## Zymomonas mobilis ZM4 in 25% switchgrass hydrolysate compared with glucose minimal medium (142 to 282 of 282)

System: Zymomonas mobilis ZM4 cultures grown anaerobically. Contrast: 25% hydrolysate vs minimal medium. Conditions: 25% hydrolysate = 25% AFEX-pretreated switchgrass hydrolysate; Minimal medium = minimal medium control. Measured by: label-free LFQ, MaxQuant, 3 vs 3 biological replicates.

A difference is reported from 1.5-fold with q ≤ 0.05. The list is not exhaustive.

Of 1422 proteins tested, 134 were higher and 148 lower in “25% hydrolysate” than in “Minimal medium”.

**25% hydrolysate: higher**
Id,Protein name,Fold
thiG,Thiazole synthase,1.8-fold
ZMO0283,Efflux pump membrane transporter,1.8-fold
ZMO0483,Homoserine dehydrogenase,1.8-fold
ZMO1097,Thioredoxin,1.8-fold
gfo,Glucose--fructose oxidoreductase,1.7-fold
ZMO1520,DUF2093 domain-containing protein,1.7-fold
rsmG,Ribosomal RNA small subunit methyltransferase G,1.7-fold
eda,2-dehydro-3-deoxy-phosphogluconate aldolase,1.7-fold
ZMO0001,TonB-dependent receptor plug,1.7-fold
ZMO0753,Glutaredoxin,1.7-fold
hpnC,Hydroxysqualene synthase,1.7-fold
ZMO1883,D-isomer specific 2-hydroxyacid dehydrogenase NAD-binding protein,1.7-fold
ZMO1405,Response regulator receiver protein,1.7-fold
ZMO1919,Thiol-disulfide isomerase,1.7-fold
ZMO0734,,1.7-fold
ZMO1576,Short-chain dehydrogenase/reductase SDR,1.7-fold
ZMO0407,GcrA cell cycle regulator,1.7-fold
ZMO0142,Pyridoxal phosphate homeostasis protein,1.7-fold
ZMO1805,phosphoglycolate phosphatase,1.7-fold
secB,Protein-export protein SecB,1.7-fold
ybeY,Endoribonuclease YbeY,1.6-fold
hcp,Hydroxylamine reductase,1.6-fold
ZMO1478,,1.6-fold
panC,Pantothenate synthetase,1.6-fold
ZMO1945,Phenazine biosynthesis protein PhzF family,1.6-fold
ZMO1455,Resolvase domain protein,1.6-fold
ZMO0251,Endoribonuclease L-PSP,1.6-fold
ZMO1374,NAD-dependent epimerase/dehydratase,1.6-fold
ZMO0347,,1.6-fold
ZMOp332,,1.6-fold
ZMO0963,"Transcriptional regulator, TetR family",1.6-fold
tsf,Elongation factor Ts,1.6-fold
ZMO0706,,1.6-fold
ZMO1223,Malonyl CoA-acyl carrier protein transacylase,1.6-fold
ZMO0041,,1.6-fold
ZMO0156,Uncharacterized protein,1.6-fold
phoU,Phosphate-specific transport system accessory protein PhoU homolog,1.6-fold
ZMO0285,"RND efflux system, outer membrane lipoprotein, NodT family",1.6-fold
ZMO1060,Superoxide dismutase,1.6-fold
ZMO1291,Peptidase S10 serine carboxypeptidase,1.6-fold
rpmC,Large ribosomal subunit protein uL29,1.6-fold
ZMOp339,,1.6-fold
ZMO1377,OmpL-like beta-barrel porin-2,1.6-fold
ZMO0757,TPR repeat-containing protein,1.6-fold
gnl,Gluconolactonase,1.6-fold
recA,Protein RecA,1.6-fold
ZMO2031,,1.6-fold
ZMO1109,Tetratricopeptide repeat protein,1.6-fold
ZMO1107,"Transcriptional regulator, AsnC family",1.6-fold
dapE,Succinyl-diaminopimelate desuccinylase,1.6-fold
pdxJ,Pyridoxine 5'-phosphate synthase,1.6-fold
ZMO1057,GCN5-related N-acetyltransferase,1.6-fold
clpS,ATP-dependent Clp protease adapter protein ClpS,1.5-fold
ZMO0785,Putative pre-16S rRNA nuclease,1.5-fold
hslV,ATP-dependent protease subunit HslV,1.5-fold
ZMO1100,Nucleotidyl transferase,1.5-fold
ZMO0064,Carbohydrate-selective porin OprB,1.5-fold
ZMO0068,Sel1 domain protein repeat-containing protein,1.5-fold
ZMO0060,Uncharacterized protein,1.5-fold
tdk,Thymidine kinase,1.5-fold
ZMO2015,ComF family protein,1.5-fold
ZMO1171,beta-N-acetylhexosaminidase,1.5-fold
ZMO1207,Nitrilase/cyanide hydratase and apolipoprotein N-acyltransferase,1.5-fold
trpR,NAD(P)H dehydrogenase (quinone),1.5-fold
ZMO1748,"Transcriptional regulator, ArsR family",1.5-fold
ZMO0511,Uncharacterized acyl-CoA thioester hydrolase ZMO0511,1.5-fold
flgI,Flagellar P-ring protein,1.5-fold

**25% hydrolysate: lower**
Symbol,Name,Fold
ZMO1814,,2-fold
ZMO0609,Flagellar basal-body rod protein FlgG,2-fold
ZMO0578,Sodium:dicarboxylate symporter,2-fold
ZMO0508,GCN5-related N-acetyltransferase,2-fold
mscL,Large-conductance mechanosensitive channel,2-fold
ZMO0571,Binding-protein-dependent transport systems inner membrane component,1.9-fold
ZMO0256,,1.9-fold
ZMO0301,PepSY-associated TM helix domain protein,1.9-fold
ZMO1563,Salt-induced outer membrane protein,1.9-fold
ZMO1255,Cytochrome c assembly protein,1.9-fold
ZMO0271,,1.9-fold
ZMO1055,Diguanylate cyclase/phosphodiesterase,1.9-fold
ZMO0478,"Two component transcriptional regulator, winged helix family",1.9-fold
ZMO0688,Auxin Efflux Carrier,1.9-fold
ZMO1958,Uncharacterized protein,1.9-fold
ZMO0197,Penicillin-binding protein 1A,1.9-fold
ZMO1591,Phospholipid/cholesterol/gamma-HCH transport system permease protein,1.9-fold
ZMO1525,"RND efflux system, outer membrane lipoprotein, NodT family",1.9-fold
ZMO1754,Aldehyde Dehydrogenase,1.9-fold
ZMO0573,"Glutaredoxin, GrxB family",1.9-fold
ZMO0127,S1/P1 nuclease,1.9-fold
ZMO1657,Tol-pal system protein YbgF,1.8-fold
ZMO1527,Acriflavin resistance protein,1.8-fold
ZMO1285,Glucose-methanol-choline oxidoreductase,1.8-fold
ZMO1084,Cyclic di-GMP-binding protein,1.8-fold
ZMO2023,peptidoglycan lytic exotransglycosylase,1.7-fold
ZMO0846,Sodium/hydrogen exchanger,1.7-fold
rlmH,Ribosomal RNA large subunit methyltransferase H,1.7-fold
ZMO1536,ATPase involved in DNA repair,1.7-fold
ZMO0647,,1.7-fold
ZMO0915,P-type Cu(+) transporter,1.7-fold
ZMO1174,Surface antigen (D15),1.7-fold
ZMO0994,Late embryogenesis abundant protein,1.7-fold
ZMO1331,MscS Mechanosensitive ion channel,1.7-fold
ZMO0747,DUF3617 family protein,1.7-fold
ZMO0315,C-type lysozyme inhibitor domain-containing protein,1.7-fold
ZMO1068,Preprotein translocase subunit SecD,1.6-fold
ZMO0907,Glucans biosynthesis glucosyltransferase H,1.6-fold
ZMO1730,serine O-acetyltransferase,1.6-fold
ZMO0654,Chitooligosaccharide deacetylase,1.6-fold
ZMO1463,TonB-dependent receptor,1.6-fold
ZMO1465,Serine transporter,1.6-fold
ZMO1186,Lytic transglycosylase catalytic,1.6-fold
ZMO1750,Proteinase inhibitor I42 chagasin domain-containing protein,1.6-fold
ZMO1394,Permease YjgP/YjgQ family protein,1.6-fold
ZMO0889,Aldose 1-epimerase,1.6-fold
ZMO0664,Dicarboxylate transport domain-containing protein,1.6-fold
ZMO1299,Capsular polysaccharide biosynthesis protein,1.6-fold
ZMO1528,Acriflavin resistance protein,1.6-fold
ZMO1462,Thiamine pyrimidine synthase,1.6-fold
ZMO1148,,1.6-fold
ZMO1393,Permease YjgP/YjgQ family protein,1.6-fold
ZMO1529,"Efflux transporter, RND family, MFP subunit",1.6-fold
ZMO0309,Uncharacterized oxidoreductase YghA,1.6-fold
ZMO0868,Hopene-associated glycosyltransferase HpnB,1.6-fold
ZMO0925,Cold-shock DNA-binding domain protein,1.6-fold
ZMO0361,Transporter,1.6-fold
ZMO0346,Ammonium transporter,1.6-fold
ZMO1572,"Cytochrome d ubiquinol oxidase, subunit II",1.5-fold
ZMO1133,Carbonic anhydrase,1.5-fold
ZMO1085,Cellulose synthase operon C domain protein,1.5-fold
ZMO0636,Flagellar assembly protein FliH,1.5-fold
ZMO1173,Translocation and assembly module TamB C-terminal domain-containing protein,1.5-fold
miaB,tRNA-2-methylthio-N(6)-dimethylallyladenosine synthase,1.5-fold
ZMO1571,Cytochrome bd ubiquinol oxidase subunit I,1.5-fold
ZMO1049,Phosphate transport system permease protein PstA,1.5-fold
ZMO1672,Uncharacterized protein,1.5-fold
ZMO0866,Cation diffusion facilitator family transporter,1.5-fold
ZMOp430,,1.5-fold
ZMO0624,,1.5-fold
ZMO1273,Amidohydrolase 3,1.5-fold
ZMO0191,DSBA oxidoreductase,1.5-fold
ZMO1139,Acetolactate synthase,1.5-fold
ZMO1764,ErfK/YbiS/YcfS/YnhG family protein,1.5-fold